== Saccharomyces cerevisiae RSC8 Chromatin structure-remodeling complex protein RSC8 [P43609] ==

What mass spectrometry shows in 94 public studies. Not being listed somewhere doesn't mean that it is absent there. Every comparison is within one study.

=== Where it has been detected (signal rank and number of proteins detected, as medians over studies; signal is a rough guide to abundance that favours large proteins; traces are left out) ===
- cultured cells | no. 860 of 3200 (76 studies, middle half 690 to 1100)
- colonies | no. 1000 of 2500 (1 study)
- meiotic cells | no. 1100 of 2600 (1 study)

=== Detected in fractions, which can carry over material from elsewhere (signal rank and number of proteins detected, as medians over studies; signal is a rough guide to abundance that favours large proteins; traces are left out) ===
- cultured cells, chromatin | no. 31 of 4300 (2 studies, 21 to 41)
- cultured cells, nucleus | no. 380 of 3400 (2 studies, 350 to 410)
- cultured cells, crude membranes | no. 560 of 3500 (1 study)
- cultured cells, ribosomes | no. 490 of 1900 (1 study)
- cultured cells, 24,000 g pellet | no. 750 of 3400 (1 study)
- cultured cells, soluble fraction | no. 680 of 2700 (2 studies, 610 to 740)
- cultured cells, insoluble fraction | no. 740 of 3000 (2 studies, 640 to 840)
- cultured cells, mitochondria | no. 730 of 3000 (3 studies, 570 to 910)
- cultured cells, carbonate-washed membranes | no. 790 of 2900 (1 study)
- cultured cells, 12,000 g pellet | no. 890 of 3600 (1 study)
- cultured cells, 78,000 g pellet | no. 790 of 2800 (1 study)
- cultured cells, 6,000 g pellet | no. 980 of 4000 (1 study)
- cultured cells, 1,000 g pellet | no. 1000 of 3900 (1 study)
- cultured cells, 3,000 g pellet | no. 1000 of 3900 (1 study)

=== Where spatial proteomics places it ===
- nucleus | yeast cells

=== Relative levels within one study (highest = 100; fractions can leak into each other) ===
- fractions of cultured cells: whole 100, crude membranes 67, ER membranes, Rtn1 immunoisolation 50, carbonate-washed membranes 49
- fractions of cultured cells: 3,000 g pellet 100, 1,000 g pellet 99, 6,000 g pellet 96, 24,000 g pellet 84, down to cytosol 23

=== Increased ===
- nitrogen limitation (C/N 50) vs carbon limitation, in Saccharomyces cerevisiae chemostat cultures at dilution rate 0.2 per hour: 1.4-fold (n=2)
- 12 °C vs 30 °C, in Saccharomyces cerevisiae bioethanol strain Ethanol Red grown in anaerobic glucose-limited chemostats: 4-fold (n=3)

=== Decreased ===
- 46 °C for 10 min vs 25 °C, in soluble fraction of Saccharomyces cerevisiae cultures: 2.1-fold (n=3)
- 46 °C for 30 min vs 25 °C, in soluble fraction of Saccharomyces cerevisiae cultures: 3.2-fold (n=3)
- Zeocin vs untreated, in wild-type cells, in chromatin fraction of alpha-factor G1-arrested Saccharomyces cerevisiae cells: 3.2-fold (n=3)

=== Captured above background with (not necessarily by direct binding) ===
- telomeric DNA bait vs control DNA bait pull-down, in pull-downs with DNA baits from soluble protein extracts of wild-type Saccharomyces cerevisiae cells: 2-fold (n=4)
- Sgo1-6His-3Flag pull-down vs untagged control, in affinity purifications of Sgo1-6His-3Flag from Saccharomyces cerevisiae cells arrested in benomyl vs affinity purifications from Saccharomyces cerevisiae cells arrested in benomyl: quantified only in wild-type Sgo1 (n=3)
- Lsm1-TAP pull-down vs total extract, in TAP-tag purifications from Saccharomyces cerevisiae cells vs total protein extract of Saccharomyces cerevisiae cells: 11-fold (n=3)
- Taf2-Flag pull-down vs untagged strain, in anti-FLAG pull-downs from Saccharomyces cerevisiae cells: 6.7-fold (n=3)

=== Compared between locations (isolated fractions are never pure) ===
- Elo3-isolated ER membranes vs whole cell lysate, in Saccharomyces cerevisiae cells expressing Elo3 bait grown in SCD complete medium: 2.5-fold lower (n=3)
- Rtn1-isolated ER membranes vs whole cell lysate, in Saccharomyces cerevisiae cells expressing Rtn1 bait grown in SCD complete medium: 3-fold lower (n=3)

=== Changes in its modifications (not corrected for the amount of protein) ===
- S15 phosphorylation (P43609): nitrogen starvation vs exponential growth, wild type, in Saccharomyces cerevisiae wild-type cells grown in synthetic dextrose complete medium: 1.5-fold higher (n=6)
- S44 phosphorylation (P43609): 8 days of starvation vs exponential growth, both untreated, in Saccharomyces cerevisiae cells grown in SD medium: quantified only in day 8 untreated (n=3)
- S44 phosphorylation (P43609): nitrogen starvation vs exponential growth, wild type, in Saccharomyces cerevisiae wild-type cells grown in synthetic dextrose complete medium: 1.7-fold higher (n=6)
- S543 phosphorylation (P43609): nitrogen starvation vs exponential growth, wild type, in Saccharomyces cerevisiae wild-type cells grown in synthetic dextrose complete medium: 4.2-fold lower (n=6)